## Human HEK293 cells expressing a translocase-clogging ATP5MG-tFT fusion compared with parental Flp-In T-REx cells

ATP5MG is a nuclear-encoded subunit of the membrane part of mitochondrial ATP synthase and must be imported through the TOM translocase. Fusing it to a tandem fluorescent timer made of mCherry and superfolder GFP gives a protein that jams in the import channel, because superfolder GFP resists unfolding. The fusion was induced with tetracycline for 24 hours in HEK293 Flp-In T-REx cells and compared with the parental line. Cells were formaldehyde-crosslinked before lysis.

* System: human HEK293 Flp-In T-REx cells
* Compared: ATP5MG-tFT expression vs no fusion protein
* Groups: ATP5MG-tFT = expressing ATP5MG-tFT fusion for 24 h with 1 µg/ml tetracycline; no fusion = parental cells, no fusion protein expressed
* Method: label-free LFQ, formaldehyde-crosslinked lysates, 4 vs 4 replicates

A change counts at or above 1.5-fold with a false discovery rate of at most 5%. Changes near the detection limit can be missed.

Of 3278 proteins compared, 122 were higher and 133 lower in “ATP5MG-tFT” than in “no fusion”.

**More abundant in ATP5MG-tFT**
symbol	accession	protein	fold	q
GCSH	P23434	Glycine cleavage system H protein, mitochondrial	5.6-fold	0.0003
CD47	Q08722	Leukocyte surface antigen CD47	3.4-fold	0.004
CTSZ	Q9UBR2	Cathepsin Z	2.9-fold	0.004
CDC42EP1	Q00587	Cdc42 effector protein 1	2.8-fold	0.002
PSAT1	Q9Y617	Phosphoserine aminotransferase	2.6-fold	0.001
CBS	P35520	Cystathionine beta-synthase	2.6-fold	0.0005
PCK2	Q16822	Phosphoenolpyruvate carboxykinase [GTP], mitochondrial	2.6-fold	0.0005
CERS1	P27544	Ceramide synthase 1	2.4-fold	0.0005
BRI3BP	Q8WY22	BRI3-binding protein	2-fold	0.03
DNPEP	Q9ULA0	Aspartyl aminopeptidase	2-fold	0.02
POFUT1	Q9H488	GDP-fucose protein O-fucosyltransferase 1	2-fold	0.02
MCTS1/MCTS2	Q9ULC4	Malignant T-cell-amplified sequence 1	2-fold	0.02
UQCRQ	O14949	Cytochrome b-c1 complex subunit 8	1.8-fold	0.02
MGMT	P16455	Methylated-DNA--protein-cysteine methyltransferase	1.8-fold	0.05
FKBP10	Q96AY3	Peptidyl-prolyl cis-trans isomerase FKBP10	1.8-fold	0.05
CKAP4	Q07065	Cytoskeleton-associated protein 4	1.8-fold	0.01
SULT1A1/SULT1A2	P50225	Sulfotransferase 1A1	1.8-fold	0.007
IDH1	O75874	Isocitrate dehydrogenase [NADP] cytoplasmic	1.7-fold	0.03
CNDP2	Q96KP4	Cytosolic non-specific dipeptidase	1.7-fold	0.005
ASNS	P08243	Asparagine synthetase [glutamine-hydrolyzing]	1.7-fold	0.002
ZNHIT2	Q9UHR6	Zinc finger HIT domain-containing protein 2	1.7-fold	0.02
GNAS	Q5JWF2	Guanine nucleotide-binding protein G(s) subunit alpha isoforms XLas	1.6-fold	0.002
ASS1	P00966	Argininosuccinate synthase	1.6-fold	0.008
CISD1	Q9NZ45	CDGSH iron-sulfur domain-containing protein 1	1.6-fold	0.007
PSPH	P78330	Phosphoserine phosphatase	1.6-fold	0.01
RTCA	O00442	RNA 3'-terminal phosphate cyclase	1.6-fold	0.01
MSN	P26038	Moesin	1.6-fold	0.04
GMPPB	Q9Y5P6	Mannose-1-phosphate guanylyltransferase catalytic subunit beta	1.6-fold	0.02
ARFRP1	Q13795	ADP-ribosylation factor-related protein 1	1.6-fold	0.05
SRC	P12931	Proto-oncogene tyrosine-protein kinase Src	1.6-fold	0.009
ALDH2	P05091	Aldehyde dehydrogenase, mitochondrial	1.5-fold	0.02
KCTD12	Q96CX2	BTB/POZ domain-containing protein KCTD12	1.5-fold	0.007
TRIP6	Q15654	Thyroid receptor-interacting protein 6	1.5-fold	0.02
MPP2	Q14168	MAGUK p55 subfamily member 2	1.5-fold	0.04

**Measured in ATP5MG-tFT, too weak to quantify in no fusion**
gene	protein id	protein name	replicates detected
PSMF1	Q92530	Proteasome inhibitor PI31 subunit	4/4
IGSF8	Q969P0	Immunoglobulin superfamily member 8	4/4
NSUN6	Q8TEA1	tRNA (cytosine(72)-C(5))-methyltransferase NSUN6	4/4
SLC7A5	Q01650	Large neutral amino acids transporter small subunit 1	4/4
GGA1	Q9UJY5	ADP-ribosylation factor-binding protein GGA1	4/4
TTC9C	Q8N5M4	Tetratricopeptide repeat protein 9C	4/4
G3BP2	Q9UN86	Ras GTPase-activating protein-binding protein 2	4/4
RUSC1	Q9BVN2	AP-4 complex accessory subunit RUSC1	4/4
SIGMAR1	Q99720	Sigma non-opioid intracellular receptor 1	4/4
SLC6A15	Q9H2J7	Sodium-dependent neutral amino acid transporter B(0)AT2	4/4
YIPF6	Q96EC8	Protein YIPF6	4/4
SPG21	Q9NZD8	Maspardin	4/4
GXYLT1	Q4G148	Glucoside xylosyltransferase 1	4/4
ISCA1	Q9BUE6	Iron-sulfur cluster assembly 1 homolog, mitochondrial	4/4
MTR	Q99707	Methionine synthase	4/4
MAPRE2	Q15555	Microtubule-associated protein RP/EB family member 2	4/4
CPSF3	Q9UKF6	Cleavage and polyadenylation specificity factor subunit 3	4/4
COL6A1	P12109	Collagen alpha-1(VI) chain	4/4
ARMC10	Q8N2F6	Armadillo repeat-containing protein 10	4/4
RPRD1B	Q9NQG5	Regulation of nuclear pre-mRNA domain-containing protein 1B	4/4
PWP1	Q13610	Periodic tryptophan protein 1 homolog	4/4
REXO2	Q9Y3B8	Oligoribonuclease, mitochondrial	4/4
TRMT1L	Q7Z2T5	tRNA (guanine(27)-N(2))-dimethyltransferase	4/4
SHTN1	A0MZ66	Shootin-1	4/4
PI4KB	Q9UBF8	Phosphatidylinositol 4-kinase beta	4/4
ADA	P00813	Adenosine deaminase	4/4
METTL1	Q9UBP6	tRNA (guanine-N(7)-)-methyltransferase	4/4
PPP1R12A	O14974	Protein phosphatase 1 regulatory subunit 12A	4/4
SAP30BP	Q9UHR5	SAP30-binding protein	4/4
BLOC1S2	Q6QNY1	Biogenesis of lysosome-related organelles complex 1 subunit 2	4/4
PPM1B	O75688	Protein phosphatase 1B	4/4
BRCC3	P46736	Lys-63-specific deubiquitinase BRCC36	4/4
GBE1	Q04446	1,4-alpha-glucan-branching enzyme	4/4
APOOL	Q6UXV4	MICOS complex subunit MIC27	4/4
ARL2BP	Q9Y2Y0	ADP-ribosylation factor-like protein 2-binding protein	4/4
ADD3	Q9UEY8	Gamma-adducin	4/4
CLTB	P09497	Clathrin light chain B	4/4
HNRNPUL2	Q1KMD3	Heterogeneous nuclear ribonucleoprotein U-like protein 2	4/4
DCAF1	Q9Y4B6	DDB1- and CUL4-associated factor 1	4/4
TBC1D5	Q92609	TBC1 domain family member 5	4/4
LIN7A	O14910	Protein lin-7 homolog A	4/4
MPV17L2	Q567V2	Mpv17-like protein 2	4/4
KCTD5	Q9NXV2	BTB/POZ domain-containing protein KCTD5	4/4
CAP2	P40123	Adenylyl cyclase-associated protein 2	4/4
TMA16	Q96EY4	Translation machinery-associated protein 16	4/4
USP16	Q9Y5T5	Ubiquitin carboxyl-terminal hydrolase 16	4/4
CCNT1	O60563	Cyclin-T1	4/4
LSM14B	Q9BX40	Protein LSM14 homolog B	4/4
ARHGEF7	Q14155	Rho guanine nucleotide exchange factor 7	4/4
DHX57	Q6P158	Putative ATP-dependent RNA helicase DHX57	4/4
GNAI1	P63096	Guanine nucleotide-binding protein G(i) subunit alpha-1	4/4
GPN3	Q9UHW5	GPN-loop GTPase 3	4/4
MAOA	P21397	Amine oxidase [flavin-containing] A	4/4
SNX18	Q96RF0	Sorting nexin-18	4/4
CLASP1	Q7Z460	CLIP-associating protein 1	4/4
AP1S1	P61966	AP-1 complex subunit sigma-1A	4/4
GET1	O00258	Guided entry of tail-anchored proteins factor 1	4/4
VMA22	Q96NT0	Vacuolar ATPase assembly protein VMA22	4/4
ATRN	O75882	Attractin	4/4
MAP3K7	O43318	Mitogen-activated protein kinase kinase kinase 7	4/4
HAUS4	Q9H6D7	HAUS augmin-like complex subunit 4	4/4
KATNA1	O75449	Katanin p60 ATPase-containing subunit A1	4/4
DHRS13	Q6UX07	Dehydrogenase/reductase SDR family member 13	4/4
PALD1	Q9ULE6	Paladin	4/4
CHML	P26374	Rab proteins geranylgeranyltransferase component A 2	4/4
SLC25A33	Q9BSK2	Solute carrier family 25 member 33	4/4
CCDC85C	A6NKD9	Coiled-coil domain-containing protein 85C	4/4
BRAP	Q7Z569	BRCA1-associated protein	4/4
EXT2	Q93063	Exostosin-2	4/4
RNGTT	O60942	mRNA-capping enzyme	4/4
PAK1	Q13153	Serine/threonine-protein kinase PAK 1	4/4
CDS1	Q92903	Phosphatidate cytidylyltransferase 1	4/4
FYCO1	Q9BQS8	FYVE and coiled-coil domain-containing protein 1	4/4
RPP25L	Q8N5L8	Ribonuclease P protein subunit p25-like protein	4/4
TPD52L1	Q16890	Tumor protein D53	4/4
NR3C1	P04150	Glucocorticoid receptor	4/4
MEAK7	Q6P9B6	MTOR-associated protein MEAK7	4/4
WASH6P/WASH3P/WASH2P	Q9NQA3	WAS protein family homolog 6	4/4
ORC5	O43913	Origin recognition complex subunit 5	4/4
AGPAT4	Q9NRZ5	1-acyl-sn-glycerol-3-phosphate acyltransferase delta	4/4
SHOC2	Q9UQ13	Leucine-rich repeat protein SHOC-2	4/4
TKFC	Q3LXA3	Triokinase/FMN cyclase	4/4
PPCS	Q9HAB8	Phosphopantothenate--cysteine ligase	4/4
SMG8	Q8ND04	Nonsense-mediated mRNA decay factor SMG8	4/4
MSI1	O43347	RNA-binding protein Musashi homolog 1	4/4
INTS3	Q68E01	Integrator complex subunit 3	4/4
PKP2	Q99959	Plakophilin-2	4/4
MRGBP	Q9NV56	MRG/MORF4L-binding protein	4/4

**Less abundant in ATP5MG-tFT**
gene name	accession	protein name	fold	q
BORCS6	Q96GS4	BLOC-1-related complex subunit 6	4.3-fold	0.0003
PDF	Q9HBH1	Peptide deformylase, mitochondrial	4-fold	0.0007
SBF1	O95248	Myotubularin-related protein 5	2.7-fold	0.01
CDC45	O75419	Cell division control protein 45 homolog	2.7-fold	0.04
ATP5MK	Q96IX5	ATP synthase F(0) complex subunit k, mitochondrial	2.6-fold	0.005
NDUFB1	O75438	NADH dehydrogenase [ubiquinone] 1 beta subcomplex subunit 1	2.5-fold	0.0005
MRPL54	Q6P161	Large ribosomal subunit protein mL54	2.4-fold	0.02
PRKCD	Q05655	Protein kinase C delta type	2.4-fold	0.002
WDFY1	Q8IWB7	WD repeat and FYVE domain-containing protein 1	2.3-fold	0.0007
NOPCHAP1	Q8N5I9	NOP protein chaperone 1	2.2-fold	0.03
PCCA	P05165	Propionyl-CoA carboxylase alpha chain, mitochondrial	2.2-fold	0.03
MRPL28	Q13084	Large ribosomal subunit protein bL28m	2.1-fold	0.005
COX6B1	P14854	Cytochrome c oxidase subunit 6B1	2-fold	0.01
NFU1	Q9UMS0	NFU1 iron-sulfur cluster scaffold homolog, mitochondrial	2-fold	0.04
EIF3J	O75822	Eukaryotic translation initiation factor 3 subunit J	2-fold	0.002
KRT8	P05787	Keratin, type II cytoskeletal 8	2-fold	0.04
TIMM8B	Q9Y5J9	Mitochondrial import inner membrane translocase subunit Tim8 B	1.9-fold	0.01
MRPL49	Q13405	Large ribosomal subunit protein mL49	1.9-fold	0.01
GRPEL2	Q8TAA5	GrpE protein homolog 2, mitochondrial	1.9-fold	0.008
COA7	Q96BR5	Cytochrome c oxidase assembly factor 7	1.9-fold	0.03
NDUFB11	Q9NX14	NADH dehydrogenase [ubiquinone] 1 beta subcomplex subunit 11, mitochondrial	1.9-fold	0.002
NDUFS4	O43181	NADH dehydrogenase [ubiquinone] iron-sulfur protein 4, mitochondrial	1.9-fold	0.009
JPT2	Q9H910	Jupiter microtubule associated homolog 2	1.8-fold	0.05
NDUFB3	O43676	NADH dehydrogenase [ubiquinone] 1 beta subcomplex subunit 3	1.8-fold	0.02
ENSA	O43768	Alpha-endosulfine	1.8-fold	0.04
TBCA	O75347	Tubulin-specific chaperone A	1.8-fold	0.02
TIMM17B	O60830	Mitochondrial import inner membrane translocase subunit Tim17-B	1.8-fold	0.03
FLVCR1	Q9Y5Y0	Choline/ethanolamine transporter FLVCR1	1.8-fold	0.03
MRPL23	Q16540	Large ribosomal subunit protein uL23m	1.7-fold	0.007
SLC25A15	Q9Y619	Mitochondrial ornithine transporter 1	1.7-fold	0.008
LASP1	Q14847	LIM and SH3 domain protein 1	1.7-fold	0.007
STMN1	P16949	Stathmin	1.7-fold	0.04
MRPL41	Q8IXM3	Large ribosomal subunit protein mL41	1.7-fold	0.009
CALM3/CALM2/CALM1	P0DP25	Calmodulin-3	1.7-fold	0.05
MRPL40	Q9NQ50	Large ribosomal subunit protein mL40	1.7-fold	0.008
MIX23	Q4VC31	Protein MIX23	1.7-fold	0.05
NDUFS5	O43920	NADH dehydrogenase [ubiquinone] iron-sulfur protein 5	1.7-fold	0.01
ATPAF2	Q8N5M1	ATP synthase mitochondrial F1 complex assembly factor 2	1.7-fold	0.05
JPT1	Q9UK76	Jupiter microtubule associated homolog 1	1.7-fold	0.01
MRPL38	Q96DV4	Large ribosomal subunit protein mL38	1.7-fold	0.005
NDUFA8	P51970	NADH dehydrogenase [ubiquinone] 1 alpha subcomplex subunit 8	1.7-fold	0.007
MRPL48	Q96GC5	Large ribosomal subunit protein mL48	1.7-fold	0.007
ADI1	Q9BV57	Acireductone dioxygenase	1.7-fold	0.007
NDUFB4	O95168	NADH dehydrogenase [ubiquinone] 1 beta subcomplex subunit 4	1.7-fold	0.005
NUCB1	Q02818	Nucleobindin-1	1.6-fold	0.02
EDF1	O60869	Endothelial differentiation-related factor 1	1.6-fold	0.01
PYM1	Q9BRP8	Partner of Y14 and mago	1.6-fold	0.04
NDUFB5	O43674	NADH dehydrogenase [ubiquinone] 1 beta subcomplex subunit 5, mitochondrial	1.6-fold	0.004
COA3	Q9Y2R0	Cytochrome c oxidase assembly factor 3 homolog, mitochondrial	1.6-fold	0.02
ARMC1	Q9NVT9	Armadillo repeat-containing protein 1	1.6-fold	0.02
PFDN1	O60925	Prefoldin subunit 1	1.6-fold	0.03
SMAP	O00193	Small acidic protein	1.6-fold	0.04
MRPS23	Q9Y3D9	Small ribosomal subunit protein mS23	1.6-fold	0.003
MRPL24	Q96A35	Large ribosomal subunit protein uL24m	1.6-fold	0.01
RPLP1	P05386	Large ribosomal subunit protein P1	1.6-fold	0.02
MICU2	Q8IYU8	Calcium uptake protein 2, mitochondrial	1.6-fold	0.05
LAMP1	P11279	Lysosome-associated membrane glycoprotein 1	1.6-fold	0.01
GLRX5	Q86SX6	Glutaredoxin-related protein 5, mitochondrial	1.6-fold	0.03
GMNN	O75496	Geminin	1.5-fold	0.05
NDUFB7	P17568	NADH dehydrogenase [ubiquinone] 1 beta subcomplex subunit 7	1.5-fold	0.01
CNPY3	Q9BT09	Protein canopy homolog 3	1.5-fold	0.05
ZRANB2	O95218	Zinc finger Ran-binding domain-containing protein 2	1.5-fold	0.03
ECI1	P42126	Enoyl-CoA delta isomerase 1, mitochondrial	1.5-fold	0.04
NEK7	Q8TDX7	Serine/threonine-protein kinase Nek7	1.5-fold	0.03
ENOPH1	Q9UHY7	Enolase-phosphatase E1	1.5-fold	0.03
LMNB2	Q03252	Lamin-B2	1.5-fold	0.04
ERAL1	O75616	GTPase Era, mitochondrial	1.5-fold	0.01
TIMM17A	Q99595	Mitochondrial import inner membrane translocase subunit Tim17-A	1.5-fold	0.02
UQCRB	P14927	Cytochrome b-c1 complex subunit 7	1.5-fold	0.04
MRPL21	Q7Z2W9	Large ribosomal subunit protein bL21m	1.5-fold	0.04

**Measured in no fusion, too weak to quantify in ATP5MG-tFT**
gene	accession	name	replicates detected
KIFC1	Q9BW19	Kinesin-like protein KIFC1	4/4
RPL39P5/RPL39	Q59GN2	Putative ribosomal protein eL39-like 5	4/4
KIF5C/KIF5A	O60282	Kinesin heavy chain isoform 5C	4/4
KCT2	Q8NC54	Keratinocyte-associated transmembrane protein 2	4/4
SIRT1	Q96EB6	NAD-dependent protein deacetylase sirtuin-1	4/4
NXN	Q6DKJ4	Nucleoredoxin	4/4
LYRM2	Q9NU23	LYR motif-containing protein 2	4/4
SMIM8	Q96KF7	Small integral membrane protein 8	4/4
RNF126	Q9BV68	E3 ubiquitin-protein ligase RNF126	4/4
DERL2	Q9GZP9	Derlin-2	4/4
UGT8	Q16880	2-hydroxyacylsphingosine 1-beta-galactosyltransferase	4/4
FLOT2	Q14254	Flotillin-2	4/4
BUD23	O43709	18S rRNA (guanine-N(7))-methyltransferase	4/4
DHPS	P49366	Deoxyhypusine synthase	4/4
MTMR6	Q9Y217	Phosphatidylinositol-3,5-bisphosphate 3-phosphatase MTMR6	4/4
TNFRSF10B	O14763	Tumor necrosis factor receptor superfamily member 10B	4/4
SH3BGRL	O75368	Adapter SH3BGRL	4/4
AP2S1	P53680	AP-2 complex subunit sigma	4/4
B3GLCT	Q6Y288	Beta-1,3-glucosyltransferase	4/4
MEPCE	Q7L2J0	7SK snRNA methylphosphate capping enzyme	4/4
SEPTIN6	Q14141	Septin-6	4/4
MCRIP1	C9JLW8	Mapk-regulated corepressor-interacting protein 1	4/4
POLR2C	P19387	DNA-directed RNA polymerase II subunit RPB3	4/4
POLR2L	P62875	DNA-directed RNA polymerases I, II, and III subunit RPABC5	4/4
C9orf78	Q9NZ63	Splicing factor C9orf78	4/4
ACSF2	Q96CM8	Medium-chain acyl-CoA ligase ACSF2, mitochondrial	4/4
LRRC8A	Q8IWT6	Volume-regulated anion channel subunit LRRC8A	4/4
STRN3	Q13033	Striatin-3	4/4
NOA1	Q8NC60	Nitric oxide-associated protein 1	4/4
NUMB	P49757	Protein numb homolog	4/4
CDC16	Q13042	Cell division cycle protein 16 homolog	4/4
MTERF4	Q7Z6M4	Transcription termination factor 4, mitochondrial	4/4
PTPN2	P17706	Tyrosine-protein phosphatase non-receptor type 2	4/4
CSTF2T	Q9H0L4	Cleavage stimulation factor subunit 2 tau variant	4/4
SQOR	Q9Y6N5	Sulfide:quinone oxidoreductase, mitochondrial	4/4
DPH1	Q9BZG8	2-(3-amino-3-carboxypropyl)histidine synthase subunit 1	4/4
CEP41	Q9BYV8	Centrosomal protein of 41 kDa	4/4
MALT1	Q9UDY8	Mucosa-associated lymphoid tissue lymphoma translocation protein 1	4/4
ENDOD1	O94919	Endonuclease domain-containing 1 protein	4/4
WASHC2C/WASHC2A	Q9Y4E1	WASH complex subunit 2C	4/4
ANO10	Q9NW15	Anoctamin-10	4/4
CLIP1	P30622	CAP-Gly domain-containing linker protein 1	4/4
PDSS1	Q5T2R2	All trans-polyprenyl-diphosphate synthase PDSS1	4/4
SRA1	Q9HD15	Steroid receptor RNA activator 1	4/4
ASB6	Q9NWX5	Ankyrin repeat and SOCS box protein 6	4/4
CD2BP2	O95400	CD2 antigen cytoplasmic tail-binding protein 2	4/4
GGPS1	O95749	Geranylgeranyl pyrophosphate synthase	4/4
ASCC1	Q8N9N2	Activating signal cointegrator 1 complex subunit 1	4/4
UTRN	P46939	Utrophin	4/4
RABGEF1	Q9UJ41	Rab5 GDP/GTP exchange factor	4/4
GOLGA7	Q7Z5G4	Golgin subfamily A member 7	4/4
POP1	Q99575	Ribonucleases P/MRP protein subunit POP1	4/4
PPP2R5C	Q13362	Serine/threonine-protein phosphatase 2A 56 kDa regulatory subunit gamma isoform	4/4
CRBN	Q96SW2	Protein cereblon	4/4
MET	P08581	Hepatocyte growth factor receptor	4/4
TRAPPC11	Q7Z392	Trafficking protein particle complex subunit 11	4/4
APBB1	O00213	Amyloid beta precursor protein binding family B member 1	4/4
EXOC2	Q96KP1	Exocyst complex component 2	4/4
SLC12A9	Q9BXP2	Solute carrier family 12 member 9	4/4
SCFD2	Q8WU76	Sec1 family domain-containing protein 2	4/4
SLC25A17	O43808	Peroxisomal membrane protein PMP34	4/4
LDAH	Q9H6V9	Lipid droplet-associated hydrolase	4/4
ORC3	Q9UBD5	Origin recognition complex subunit 3	4/4

Higher levels in fusion-expressing cells include serine and amino-acid metabolism proteins (PSAT1, PSPH, ASNS, ASS1, CBS) and PCK2, and the amino-acid transporter SLC7A5 was detected only in these cells. This pattern is typical of the integrated stress response that follows mitochondrial import stress. Lower levels affect complex I subunits (NDUFB1, NDUFB3, NDUFB11, NDUFS4, NDUFS5), mitoribosomal proteins and the inner-membrane import subunits TIMM8B and TIMM17B, consistent with impaired import of mitochondrial precursors.